**Neurospora crassa NCU04238 Histone H1-binding protein**

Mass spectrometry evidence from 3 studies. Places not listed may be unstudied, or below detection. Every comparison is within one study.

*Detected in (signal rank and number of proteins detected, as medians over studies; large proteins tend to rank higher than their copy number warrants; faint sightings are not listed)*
  conidia: rank 470 of 3600 (1 study)
  mycelium: rank 1300 of 3600 (1 study)
  cultured cells: rank 1300 of 3200 (2 studies, 830 to 1700)